Title: Anxa6 Annexin A6, Rattus norvegicus

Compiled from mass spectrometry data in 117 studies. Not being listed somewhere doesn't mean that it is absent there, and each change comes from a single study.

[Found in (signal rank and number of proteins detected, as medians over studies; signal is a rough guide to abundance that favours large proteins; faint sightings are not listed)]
• oligodendrocyte precursor cells: rank 20 of 3400 (1 study)
• left atrium: rank 36 of 5600 (1 study)
• right atrium: rank 37 of 5700 (1 study)
• biotube graft: rank 29 of 1600 (1 study)
• cardiac fibroblasts: rank 40 of 2800 (1 study)
• cardiomyocytes: rank 47 of 3500 (4 studies, 42 to 200)
• neurointermediate lobe of pituitary: rank 70 of 7400 (2 studies, 53 to 86)
• trigeminal ganglion: rank 63 of 4800 (1 study)
• NR8383 macrophages: rank 38 of 1300 (1 study)
• tendon: rank 16 of 220 (1 study)
• left ventricle: rank 86 of 5400 (1 study)
• lung: rank 96 of 5100 (3 studies, 61 to 150)
• astrocytes: rank 69 of 2200 (2 studies, 55 to 83)
• ovary: rank 72 of 2400 (1 study)
• lateral septum: rank 93 of 3800 (1 study)
• NR8383 cells: rank 94 of 3700 (2 studies, 43 to 150)
• Sertoli cells: rank 100 of 4400 (1 study)
• skin: rank 52 of 780 (1 study)
• colon: rank 80 of 1800 (1 study)
• medial prefrontal cortex: rank 130 of 4500 (1 study)
• C6 cells: rank 63 of 1100 (2 studies, 40 to 86)
• heart ventricle: rank 91 of 2100 (1 study)
• right ventricle: rank 110 of 3200 (2 studies, 80 to 150)
• cochlea: rank 96 of 2000 (1 study)
• prostate: rank 140 of 3900 (1 study)
• cerebellar white matter: rank 160 of 4900 (1 study)
• frontal cortex: rank 180 of 5800 (2 studies, 96 to 260)
• heart left ventricle: rank 150 of 3300 (5 studies, 37 to 300)
• R28 cells: rank 180 of 4200 (1 study)
• periodontal ligament: rank 43 of 190 (1 study)
• cultured neuronal cells: rank 250 of 6300 (1 study)
• spinal cord: rank 240 of 5500 (4 studies, 210 to 330)
• plantaris muscle: rank 110 of 1100 (1 study)
• skeletal muscle: rank 170 of 2600 (2 studies, 160 to 190)
• spinal dorsal horn: rank 150 of 1700 (1 study)
• glomerulus: rank 280 of 6200 (1 study)
• heart: rank 170 of 2100 (13 studies, middle half 140 to 200)
• thymus: rank 240 of 3800 (1 study)
• spleen: rank 200 of 2600 (1 study)
• PC12 cells: rank 230 of 3600 (3 studies, 120 to 2200)
• primitive heart tube: rank 340 of 7100 (1 study)
• liver: rank 240 of 3300 (11 studies, middle half 210 to 400)
• liver microtissues: rank 130 of 880 (1 study)
• tibialis anterior muscle: rank 110 of 640 (1 study)
• muscle: rank 170 of 1400 (1 study)
• bone marrow mesenchymal stromal cells: rank 390 of 7300 (1 study)
• gastrocnemius muscle: rank 95 of 400 (1 study)
• cerebellum molecular layer: rank 340 of 5100 (1 study)
• ependymal cells: rank 170 of 1100 (1 study)
• testis: rank 340 of 3000 (4 studies, 280 to 540)
• spermatocytes: rank 410 of 4300 (1 study)
• hippocampus: rank 410 of 4200 (10 studies, middle half 200 to 660)
• brain: rank 360 of 2800 (7 studies, 240 to 980)
• submandibular gland: rank 510 of 4700 (1 study)
• medial amygdala: rank 510 of 4500 (1 study)
• atrial cardiomyocytes: rank 510 of 4400 (1 study)
• kidney: rank 490 of 4000 (6 studies, 380 to 630)
• kidney tubules: rank 610 of 5900 (1 study)
• primary hepatocytes: rank 380 of 2200 (1 study)
• INS-1 832/13 cells: rank 480 of 3200 (1 study)
• bronchoalveolar lavage fluid: rank 200 of 470 (1 study)
• INS-1E cells: rank 740 of 6300 (2 studies, 150 to 1300)
• spermatids: rank 640 of 4200 (1 study)
• neocortex: rank 590 of 3300 (1 study)
• cerebral cortex: rank 680 of 3900 (1 study)
• cerebrospinal fluid: rank 360 of 990 (1 study)
• RCS cells: rank 710 of 3400 (1 study)
• nucleus accumbens: rank 980 of 5900 (2 studies, 180 to 1800)
• cortical neurons: rank 880 of 4700 (1 study)
• urine: rank 650 of 1900 (1 study)
• heart primordium: rank 1900 of 7200 (1 study)

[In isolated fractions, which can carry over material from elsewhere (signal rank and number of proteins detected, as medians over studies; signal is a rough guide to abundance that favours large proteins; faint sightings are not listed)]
• INS-1E cells, cytoplasm: rank 66 of 6800 (1 study)
• frontal cortex, synaptosomes: rank 110 of 6700 (1 study)
• right ventricle, mitochondria: rank 94 of 2500 (1 study)
• hippocampus, synaptosomes: rank 110 of 2100 (1 study)
• L6 myoblasts, membranes: rank 250 of 6200 (1 study)
• hippocampus, synaptoneurosomes: rank 240 of 3800 (1 study)
• brain, synaptic vesicles: rank 240 of 3200 (1 study)
• prefrontal cortex, synaptosomes: rank 220 of 1800 (1 study)
• striatum, membranes: rank 380 of 2400 (1 study)
• PC12 cells, culture medium: rank 340 of 1600 (2 studies, 180 to 500)
• cultured neuronal cells, culture medium: rank 500 of 2900 (1 study)
• cultured neurons, membranes: rank 470 of 2300 (1 study)
• liver, microsomes: rank 780 of 5400 (1 study)
• NCI-H358 cells in decellularized lung scaffold, extracellular matrix extract (Homo sapiens with Rattus norvegicus): rank 610 of 3000 (1 study)
• INS-1E cells, nucleus: rank 1800 of 9300 (1 study)
• INS-1E cells, membranes: rank 1900 of 9300 (1 study)

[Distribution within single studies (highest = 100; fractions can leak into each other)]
• lung 100, skeletal muscle 88, heart 72, liver 40, down to testis 25
• lung 100, skeletal muscle 79, kidney 31, testis 20
• microvascular fragment spheroids 100, angiotumoroids 41, tumor cell spheroids 37
• fractions of INS-1E cells: cytoplasm 100, whole 34, nucleus 2, membranes 2

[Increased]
• 3 days of differentiation vs undifferentiated myoblasts — membrane-enriched fraction of rat L6 myoblast cell line differentiated into myotubes — 1.6-fold (n=3)
• 7-day myotubes vs undifferentiated myoblasts — membrane-enriched fraction of rat L6 myoblast cell line differentiated into myotubes — 2.3-fold (n=3)
• Tbx18 transduction vs GFP transduction — neonatal rat ventricular myocytes in culture — 1.3-fold (n=5)

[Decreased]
• angiotumoroid (tumor cells plus microvascular fragments) vs microvascular fragment spheroid — angiotumoroids of primary rat breast tumor cells co-cultured with adipose-derived microvascular fragments in low-attachment culture vs spheroids of rat adipose-derived microvascular fragments grown in low-attachment culture — 2.4-fold (n=4)
• TNBS-induced ulcerative colitis vs untreated control — colon tissue of rats — 1.5-fold (n=3)

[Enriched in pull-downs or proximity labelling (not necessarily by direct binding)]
• biotinylated (+H2O2) vs non-activated (-H2O2) Cavβ2b-APEX2 pull-down — streptavidin pull-downs from adult rat cardiomyocytes expressing Cavβ2b-V5-APEX2, treated with biotin-phenol — quantified only in with H2O2 (n=3)

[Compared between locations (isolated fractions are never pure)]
• C6 glioma cells vs astrocytes — Rattus norvegicus — 1.9-fold lower (n=11)
• cytoplasm vs total lysate — Rattus norvegicus INS-1E cells — 2.1-fold higher (n=3)
• membrane fraction vs total lysate — Rattus norvegicus INS-1E cells — 19-fold lower (n=3)
• nucleus vs total lysate — Rattus norvegicus INS-1E cells — 13-fold lower (n=3)
• kidney vs lung — Rattus norvegicus — 3.1-fold lower (n=8, technical repeats)
• kidney vs liver — Rattus norvegicus — 1.6-fold lower (n=3)
• tubules vs glomeruli, after ex vivo perifusion — Rattus norvegicus — 2-fold lower (n=3)
• lung vs kidney — Rattus norvegicus — 3-fold higher (n=4)
• skeletal muscle vs liver, both fresh frozen — Rattus norvegicus — 2.7-fold higher (n=4)
• leg muscle vs kidney — Rattus norvegicus — 2.7-fold higher (n=4)